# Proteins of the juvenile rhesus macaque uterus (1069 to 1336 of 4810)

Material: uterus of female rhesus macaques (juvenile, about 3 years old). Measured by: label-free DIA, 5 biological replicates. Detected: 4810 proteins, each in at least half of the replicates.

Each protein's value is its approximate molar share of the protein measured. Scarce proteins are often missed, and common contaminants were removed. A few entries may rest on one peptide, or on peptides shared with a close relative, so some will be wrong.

| rank | gene or accession | name | amount (ppm) | found in |
| --- | --- | --- | --- | --- |
| 1069 | CACYBP | Calcyclin-binding protein | 49 | 5/5 |
| 1070 | F7GX08 |  | 49 | 5/5 |
| 1071 | CFAP298 | Cilia and flagella associated protein 298 | 49 | 3/5 |
| 1072 | DIS3 | Exosome complex exonuclease RRP44 | 49 | 5/5 |
| 1073 | NDUFV1 | NADH dehydrogenase [ubiquinone] flavoprotein 1, mitochondrial | 49 | 5/5 |
| 1074 | FIS1 | Claudin | 49 | 5/5 |
| 1075 | NECAP1 | Adaptin ear-binding coat-associated protein 1 | 49 | 5/5 |
| 1076 | A0A1D5Q4F9 |  | 49 | 5/5 |
| 1077 | GRB2 | Growth factor receptor-bound protein 2 | 49 | 5/5 |
| 1078 | A0A0H4LJP2 | Immunglobulin light chain variable region | 49 | 5/5 |
| 1079 | FUCA1 | Tissue alpha-L-fucosidase | 49 | 5/5 |
| 1080 | NIPSNAP1 | Nipsnap homolog 1 | 49 | 5/5 |
| 1081 | SNRPE | Small nuclear ribonucleoprotein E | 49 | 5/5 |
| 1082 | SRP14 | Signal recognition particle 14 kDa protein | 49 | 5/5 |
| 1083 | TXNL1 | Thioredoxin-like protein 1 | 49 | 5/5 |
| 1084 | LOC722929 | Tubulin beta chain | 49 | 5/5 |
| 1085 | A0A1D5RD06 |  | 48 | 4/5 |
| 1086 | RPN2 | Dolichyl-diphosphooligosaccharide--protein glycosyltransferase subunit 2 | 48 | 5/5 |
| 1087 | RBBP4 | RB binding protein 4, chromatin remodeling factor | 48 | 5/5 |
| 1088 | PSMA7 | Proteasome subunit alpha type | 48 | 5/5 |
| 1089 | EGK_19765 | small monomeric GTPase | 48 | 5/5 |
| 1090 | A1BG | Alpha-1-B glycoprotein | 48 | 4/5 |
| 1091 | UBE2K | Ubiquitin-conjugating enzyme E2 K | 48 | 5/5 |
| 1092 | A0A1D5QG35 |  | 48 | 5/5 |
| 1093 | AKR7A2 | Aflatoxin B1 aldehyde reductase member 2 | 48 | 5/5 |
| 1094 | EIF5A | Eukaryotic translation initiation factor 5A | 47 | 5/5 |
| 1095 | EGK_21164 | Ig-like domain-containing protein | 47 | 5/5 |
| 1096 | CTNNA2 | Catenin alpha-2 | 47 | 4/5 |
| 1097 | A0A1D5RGV4 |  | 47 | 5/5 |
| 1098 | EGK_00901 | Nexilin | 47 | 5/5 |
| 1099 | A0A1D5RDS4 |  | 47 | 5/5 |
| 1100 | EFTUD2 | 116 kDa U5 small nuclear ribonucleoprotein component | 47 | 5/5 |
| 1101 | AIDA | Axin interactor, dorsalization-associated protein | 47 | 5/5 |
| 1102 | KIF15 | Kinesin-like protein KIF15 | 47 | 5/5 |
| 1103 | VWF | von Willebrand factor | 47 | 5/5 |
| 1104 | ADISSP | Adipose-secreted signaling protein | 46 | 5/5 |
| 1105 | CAMK2G | calcium/calmodulin-dependent protein kinase | 46 | 5/5 |
| 1106 | EGK_18824 | Glutathione reductase | 46 | 5/5 |
| 1107 | GNAI3 | G protein subunit alpha i3 | 46 | 5/5 |
| 1108 | MAGEE2 | MAGE family member E2 | 46 | 5/5 |
| 1109 | ACADSB | Short/branched chain specific acyl-CoA dehydrogenase, mitochondrial | 46 | 5/5 |
| 1110 | A0A1D5R1C2 |  | 46 | 5/5 |
| 1111 | TCEB2 | Elongin-B | 46 | 5/5 |
| 1112 | BCAP31 | B-cell receptor-associated protein | 46 | 5/5 |
| 1113 | SGCD | Sarcoglycan delta | 46 | 5/5 |
| 1114 | F6RIU8 |  | 46 | 5/5 |
| 1115 | PDE5A | Phosphodiesterase | 46 | 4/5 |
| 1116 | PURB | Purine rich element binding protein B | 46 | 5/5 |
| 1117 | HRSP12 | 2-iminobutanoate/2-iminopropanoate deaminase | 46 | 5/5 |
| 1118 | PHPT1 | 14 kDa phosphohistidine phosphatase | 46 | 5/5 |
| 1119 | SELENOH | Selenoprotein H | 46 | 5/5 |
| 1120 | KNG1 | Kininogen 1 | 45 | 5/5 |
| 1121 | MAP3K20 | Mitogen-activated protein kinase kinase kinase 20 | 45 | 5/5 |
| 1122 | HEXB | Beta-hexosaminidase | 45 | 5/5 |
| 1123 | A0A1D5Q8V1 |  | 45 | 5/5 |
| 1124 | RAB23 | Ras-related protein Rab-23 | 45 | 5/5 |
| 1125 | LOC114669765 | Sulfotransferase | 45 | 5/5 |
| 1126 | SF3B1 | Splicing factor 3B subunit 1 | 45 | 5/5 |
| 1127 | SLC25A10 | Mitochondrial dicarboxylate carrier | 45 | 5/5 |
| 1128 | SPR | Sepiapterin reductase | 45 | 5/5 |
| 1129 | CRIP2 | Cysteine-rich protein 2 | 45 | 5/5 |
| 1130 | ATP2A2 | Calcium-transporting ATPase | 45 | 5/5 |
| 1131 | OTUB1 | Ubiquitin thioesterase OTUB1 | 45 | 5/5 |
| 1132 | A0A1D5Q622 |  | 45 | 5/5 |
| 1133 | SSPN | Sarcospan | 45 | 5/5 |
| 1134 | SEPTIN10 | Septin 10 | 45 | 5/5 |
| 1135 | RANBP1 | Ran-specific GTPase-activating protein | 44 | 5/5 |
| 1136 | CACNA2D1 | Voltage-dependent calcium channel subunit alpha-2/delta-1 | 44 | 5/5 |
| 1137 | F7ALX8 |  | 44 | 5/5 |
| 1138 | A0A1D5QZ32 |  | 44 | 5/5 |
| 1139 | F1D885 | Anti-quaternary epitope monoclonal antibody heavy chain | 44 | 5/5 |
| 1140 | STK26 | Serine/threonine-protein kinase 26 | 44 | 5/5 |
| 1141 | TST | Sulfurtransferase | 44 | 5/5 |
| 1142 | ARMC5 | Armadillo repeat containing 5 | 44 | 5/5 |
| 1143 | A0A1D5QAI4 |  | 44 | 5/5 |
| 1144 | A0A1D5QQR3 |  | 44 | 5/5 |
| 1145 | MECP2 | Methyl-CpG-binding protein 2 | 44 | 5/5 |
| 1146 | RPL7A | 60S ribosomal protein L7a | 44 | 5/5 |
| 1147 | TROVE2 | RNA-binding protein RO60 | 44 | 5/5 |
| 1148 | AP2S1 | AP-2 complex subunit sigma | 44 | 5/5 |
| 1149 | U2AF1 | U2 small nuclear RNA auxiliary factor 1 | 44 | 5/5 |
| 1150 | A0A1D5Q082 |  | 44 | 5/5 |
| 1151 | MYOF | Myoferlin | 44 | 5/5 |
| 1152 | DHX15 | ATP-dependent RNA helicase DHX15 | 43 | 5/5 |
| 1153 | PTGFRN | Prostaglandin F2 receptor negative regulator | 43 | 5/5 |
| 1154 | MTHFD1 | C-1-tetrahydrofolate synthase, cytoplasmic | 43 | 5/5 |
| 1155 | A0A1D5QB83 |  | 43 | 5/5 |
| 1156 | RRBP1 | Ribosome-binding protein 1 | 43 | 5/5 |
| 1157 | ECI1 | Enoyl-CoA delta isomerase 1, mitochondrial | 43 | 5/5 |
| 1158 | EGK_07387 | Tenascin | 43 | 5/5 |
| 1159 | CYB5A | Cytochrome b5 | 43 | 5/5 |
| 1160 | CDH13 | Cadherin-13 | 43 | 5/5 |
| 1161 | F6QY71 |  | 42 | 5/5 |
| 1162 | AEBP1 | Adipocyte enhancer-binding protein 1 | 42 | 5/5 |
| 1163 | EGK_06964 | Probable ATP-dependent RNA helicase DDX6 | 42 | 5/5 |
| 1164 | VPS29 | Vacuolar protein sorting-associated protein 29 | 42 | 5/5 |
| 1165 | LOC705696 | Eukaryotic translation initiation factor 3 subunit C | 42 | 5/5 |
| 1166 | EGK_05213 | Latent-transforming growth factor beta-binding protein 1 | 42 | 5/5 |
| 1167 | OAT | Ornithine aminotransferase | 42 | 5/5 |
| 1168 | TNIP3 | TNFAIP3 interacting protein 3 | 42 | 5/5 |
| 1169 | TPT1 | Translationally-controlled tumor protein | 42 | 5/5 |
| 1170 | A0A1D5R6V8 |  | 42 | 5/5 |
| 1171 | SNTB2 | Beta-2-syntrophin | 42 | 5/5 |
| 1172 | A0A1D5QY25 |  | 42 | 5/5 |
| 1173 | A0A1D5RGJ9 |  | 42 | 5/5 |
| 1174 | F6V6S9 |  | 42 | 4/5 |
| 1175 | ASAH1 | Acid ceramidase | 42 | 5/5 |
| 1176 | XPO1 | Exportin-1 | 42 | 5/5 |
| 1177 | SPARCL1 | SPARC-like protein 1 | 42 | 5/5 |
| 1178 | GPD1L | Glycerol-3-phosphate dehydrogenase [NAD(+)] | 41 | 5/5 |
| 1179 | A0A1D5RIK8 |  | 41 | 5/5 |
| 1180 | A0A1D5R975 |  | 41 | 4/5 |
| 1181 | FAH | Fumarylacetoacetase | 41 | 5/5 |
| 1182 | EGK_09938 | Endophilin-A2 | 41 | 5/5 |
| 1183 | A0A1D5QUF4 |  | 41 | 5/5 |
| 1184 | PKN3 | Serine/threonine-protein kinase N3 | 41 | 5/5 |
| 1185 | EGK_19037 | RPE-spondin | 41 | 5/5 |
| 1186 | FKBP3 | peptidylprolyl isomerase | 41 | 5/5 |
| 1187 | A0A1D5QG32 |  | 41 | 5/5 |
| 1188 | NME3 | Nucleoside diphosphate kinase | 41 | 5/5 |
| 1189 | COPA | Coatomer subunit alpha | 41 | 5/5 |
| 1190 | EGK_07904 | Osteomodulin | 41 | 5/5 |
| 1191 | BASP1 | Brain abundant membrane attached signal protein 1 | 41 | 5/5 |
| 1192 | F7GWY2 |  | 41 | 5/5 |
| 1193 | F7FEL4 |  | 41 | 5/5 |
| 1194 | CHMP1B | Charged multivesicular body protein 1b | 41 | 5/5 |
| 1195 | Mamu-B | MHC class I antigen | 41 | 5/5 |
| 1196 | A0A1D5Q656 |  | 41 | 5/5 |
| 1197 | MRGPRF | Mas-related G-protein coupled receptor member F | 41 | 5/5 |
| 1198 | LRRC47 | Leucine-rich repeat-containing protein 47 | 41 | 5/5 |
| 1199 | F7DZE2 |  | 41 | 3/5 |
| 1200 | CZIB | CXXC motif containing zinc binding protein | 40 | 5/5 |
| 1201 | HBQ1 | Hemoglobin subunit theta 1 | 40 | 5/5 |
| 1202 | ALYREF | Aly/REF export factor | 40 | 5/5 |
| 1203 | A0A1D5Q0D8 |  | 40 | 5/5 |
| 1204 | MOXD1 | DBH-like monooxygenase protein 1 | 40 | 5/5 |
| 1205 | A0A1D5Q4Q7 |  | 40 | 5/5 |
| 1206 | A0A1D5Q6D7 |  | 40 | 5/5 |
| 1207 | NDUFA2 | NADH dehydrogenase [ubiquinone] 1 alpha subcomplex subunit 2 | 40 | 5/5 |
| 1208 | SDHB | Succinate dehydrogenase [ubiquinone] iron-sulfur subunit, mitochondrial | 40 | 5/5 |
| 1209 | A0A1D5Q6B6 | Large ribosomal subunit protein eL24 | 40 | 5/5 |
| 1210 | EPHX1 | Epoxide hydrolase | 40 | 5/5 |
| 1211 | PFDN2 | Prefoldin subunit 2 | 40 | 5/5 |
| 1212 | F6W0F3 | Large ribosomal subunit protein eL34 | 40 | 5/5 |
| 1213 | DAP | Death-associated protein 1 | 40 | 5/5 |
| 1214 | PAFAH1B1 | Platelet-activating factor acetylhydrolase IB subunit alpha | 40 | 5/5 |
| 1215 | EGK_06926 | Apolipoprotein A-IV | 40 | 5/5 |
| 1216 | CDK17 | cyclin-dependent kinase | 40 | 5/5 |
| 1217 | TINAGL1 | Tubulointerstitial nephritis antigen-like isoform 1 | 39 | 5/5 |
| 1218 | PSME2 | Proteasome activator complex subunit 2 | 39 | 5/5 |
| 1219 | APPL1 | DCC-interacting protein 13-alpha | 39 | 5/5 |
| 1220 | SPARC | SPARC | 39 | 5/5 |
| 1221 | F6RW81 |  | 39 | 5/5 |
| 1222 | SAR1B | small monomeric GTPase | 39 | 5/5 |
| 1223 | EGK_10759 | Vasodilator-stimulated phosphoprotein | 39 | 5/5 |
| 1224 | A0A1D5Q2E5 |  | 39 | 5/5 |
| 1225 | A0A1D5R1Z9 |  | 39 | 5/5 |
| 1226 | A0A1D5QG31 |  | 39 | 5/5 |
| 1227 | F7HEQ3 |  | 39 | 5/5 |
| 1228 | LRRN4CL | LRRN4 C-terminal like | 39 | 5/5 |
| 1229 | F2 | Prothrombin | 39 | 5/5 |
| 1230 | EGK_02619 | Heat shock protein family A (Hsp70) member 12B | 39 | 5/5 |
| 1231 | AARS1 | Alanine--tRNA ligase | 39 | 5/5 |
| 1232 | A0A1D5QEI2 |  | 39 | 5/5 |
| 1233 | EGK_12054 | Coatomer subunit beta' | 39 | 5/5 |
| 1234 | API5 | Apoptosis inhibitor 5 | 39 | 5/5 |
| 1235 | ANXA3 | Annexin | 39 | 5/5 |
| 1236 | F7H2K5 |  | 39 | 5/5 |
| 1237 | A0A1D5R162 |  | 39 | 5/5 |
| 1238 | A0A0H4LHJ3 | Immunglobulin light chain variable region | 38 | 4/5 |
| 1239 | F6WYP5 |  | 38 | 5/5 |
| 1240 | ITGA3 | Integrin subunit alpha 3 | 38 | 5/5 |
| 1241 | RAB10 | small monomeric GTPase | 38 | 5/5 |
| 1242 | TJP1 | Zona occludens protein 1 | 38 | 5/5 |
| 1243 | H1-1 | H1.1 linker histone, cluster member | 38 | 4/5 |
| 1244 | A0A1D5RIN1 |  | 38 | 5/5 |
| 1245 | A0A1D5QA53 |  | 38 | 5/5 |
| 1246 | PCNP | PEST proteolytic signal-containing nuclear protein | 38 | 5/5 |
| 1247 | CPNE8 | Copine 8 | 38 | 5/5 |
| 1248 | ISLR | Immunoglobulin superfamily containing leucine-rich repeat protein | 38 | 5/5 |
| 1249 | DBNL | Drebrin-like protein | 38 | 5/5 |
| 1250 | PEX10 | Peroxisome biogenesis factor 10 | 38 | 5/5 |
| 1251 | A0A1Z2TI00 | Immunglobulin light chain variable region | 38 | 5/5 |
| 1252 | EGK_16447 | Complement component C7 | 38 | 5/5 |
| 1253 | SRSF11 | Serine and arginine rich splicing factor 11 | 38 | 5/5 |
| 1254 | IAH1 | Isoamyl acetate-hydrolyzing esterase 1 homolog | 38 | 5/5 |
| 1255 | F7ESV5 |  | 38 | 5/5 |
| 1256 | A0A1D5QF29 |  | 38 | 4/5 |
| 1257 | NFIX | Nuclear factor 1 | 38 | 5/5 |
| 1258 | A0A1D5Q933 |  | 38 | 5/5 |
| 1259 | LOC706480 | Nucleosome assembly protein 1-like 1 | 38 | 5/5 |
| 1260 | CKM | Creatine kinase M-type | 38 | 5/5 |
| 1261 | EGK_06529 | Tripeptidyl-peptidase 1 | 38 | 5/5 |
| 1262 | SEC23B | Protein transport protein SEC23 | 38 | 5/5 |
| 1263 | ACY1 | Aminoacylase-1 | 38 | 5/5 |
| 1264 | DAG1 | Dystroglycan 1 | 38 | 5/5 |
| 1265 | DIAPH1 | Protein diaphanous homolog 1 | 38 | 5/5 |
| 1266 | NIT2 | Omega-amidase NIT2 | 37 | 5/5 |
| 1267 | A0A1D5QKD3 |  | 37 | 5/5 |
| 1268 | A0A1D5QDL5 |  | 37 | 5/5 |
| 1269 | EGK_18323 | Enhancer of rudimentary homolog | 37 | 5/5 |
| 1270 | F6UG50 |  | 37 | 5/5 |
| 1271 | MSRB3 | L-methionine (R)-S-oxide reductase | 37 | 5/5 |
| 1272 | LZIC | Protein LZIC | 37 | 5/5 |
| 1273 | FH | Fumarate hydratase, mitochondrial | 37 | 5/5 |
| 1274 | A0A1D5QAS6 |  | 37 | 5/5 |
| 1275 | PSMC4 | 26S proteasome regulatory subunit 6B | 37 | 5/5 |
| 1276 | EGK_16889 | Myotilin | 37 | 4/5 |
| 1277 | TMED10 | Transmembrane emp24 domain-containing protein 10 | 37 | 5/5 |
| 1278 | KTN1 | Kinectin 1 | 37 | 5/5 |
| 1279 | GSS | Glutathione synthetase | 37 | 5/5 |
| 1280 | PSMC5 | 26S proteasome regulatory subunit 8 | 37 | 5/5 |
| 1281 | ITLN1 | Intelectin 1 | 36 | 5/5 |
| 1282 | A0A1D5Q9Z0 |  | 36 | 5/5 |
| 1283 | ARGLU1 | Arginine and glutamate rich 1 | 36 | 4/5 |
| 1284 | DCTN1 | Dynactin subunit 1 | 36 | 5/5 |
| 1285 | SNX9 | Sorting nexin | 36 | 5/5 |
| 1286 | ACADS | Short-chain specific acyl-CoA dehydrogenase, mitochondrial | 36 | 5/5 |
| 1287 | F7F1P8 |  | 36 | 5/5 |
| 1288 | NOP56 | Nucleolar protein 56 | 36 | 4/5 |
| 1289 | RASSF8 | Ras association domain family member 8 | 36 | 5/5 |
| 1290 | OXCT1 | Succinyl-CoA:3-ketoacid-coenzyme A transferase | 36 | 5/5 |
| 1291 | HMGB3 | High mobility group protein B3 | 36 | 5/5 |
| 1292 | EGK_19911 | Retinol-binding protein 4 | 36 | 5/5 |
| 1293 | THOC2 | THO complex subunit 2 | 36 | 4/5 |
| 1294 | HAAO | 3-hydroxyanthranilate 3,4-dioxygenase | 36 | 5/5 |
| 1295 | A0A1I7Q468 |  | 36 | 5/5 |
| 1296 | KARS | Lysine--tRNA ligase | 36 | 5/5 |
| 1297 | NARS1 | Asparagine--tRNA ligase, cytoplasmic | 36 | 5/5 |
| 1298 | EGK_12517 | Serine/threonine-protein phosphatase CPPED1 | 36 | 5/5 |
| 1299 | TOMM20 | Mitochondrial import receptor subunit TOM20 homolog | 36 | 5/5 |
| 1300 | MYL3 | EF-hand calcium-binding domain-containing protein 11 | 36 | 5/5 |
| 1301 | DYRK4 | Dual specificity tyrosine-phosphorylation-regulated kinase 4 | 36 | 5/5 |
| 1302 | EGK_20887 | Lysosome-associated membrane glycoprotein 2 | 36 | 5/5 |
| 1303 | LEMD2 | LEM domain-containing protein 2 | 36 | 5/5 |
| 1304 | ITPKB | Kinase | 36 | 4/5 |
| 1305 | TUBA4A | Tubulin alpha chain | 36 | 5/5 |
| 1306 | THSD7A | Thrombospondin type-1 domain-containing protein 7A | 36 | 5/5 |
| 1307 | HSPB8 | Heat shock protein beta-8 | 36 | 5/5 |
| 1308 | EIF2S3 | protein-synthesizing GTPase | 36 | 5/5 |
| 1309 | SAFB2 | Scaffold attachment factor B2 | 35 | 5/5 |
| 1310 | Mamu-A | MHC class I antigen | 35 | 5/5 |
| 1311 | PHGDH | D-3-phosphoglycerate dehydrogenase | 35 | 5/5 |
| 1312 | IVD | Isovaleryl-CoA dehydrogenase, mitochondrial | 35 | 5/5 |
| 1313 | HIBADH | 3-hydroxyisobutyrate dehydrogenase | 35 | 5/5 |
| 1314 | EGK_11564 | Inter-alpha-trypsin inhibitor heavy chain 4 | 35 | 4/5 |
| 1315 | A0A1D5Q7F7 |  | 35 | 5/5 |
| 1316 | AP2A1 | AP-2 complex subunit alpha | 35 | 5/5 |
| 1317 | MATN2 | Matrilin-2 | 35 | 5/5 |
| 1318 | F6PTJ8 |  | 35 | 5/5 |
| 1319 | SFXN3 | Sidoreflexin | 35 | 5/5 |
| 1320 | TWF1 | Twinfilin-1 | 35 | 5/5 |
| 1321 | TNFAIP8L3 | TNF alpha induced protein 8 like 3 | 35 | 5/5 |
| 1322 | NAGK | N-acetyl-D-glucosamine kinase | 35 | 5/5 |
| 1323 | PGLYRP2 | Peptidoglycan recognition protein 2 | 35 | 4/5 |
| 1324 | FKBP9 | peptidylprolyl isomerase | 35 | 5/5 |
| 1325 | CST3 | Cystatin-C | 35 | 5/5 |
| 1326 | GART | Trifunctional purine biosynthetic protein adenosine-3 | 35 | 5/5 |
| 1327 | UBA2 | SUMO-activating enzyme subunit 2 | 35 | 5/5 |
| 1328 | GSTA4 | glutathione transferase | 35 | 5/5 |
| 1329 | CA1 | Carbonic anhydrase | 35 | 5/5 |
| 1330 | UFM1 | Ubiquitin-fold modifier 1 | 35 | 5/5 |
| 1331 | A0A1D5R907 |  | 35 | 5/5 |
| 1332 | A0A1D5R187 |  | 35 | 5/5 |
| 1333 | F7CKN8 |  | 35 | 5/5 |
| 1334 | UPF1 | Regulator of nonsense transcripts 1 | 35 | 5/5 |
| 1335 | A0A1D5QQW2 |  | 35 | 5/5 |
| 1336 | EGK_17651 | Pyruvate kinase | 35 | 5/5 |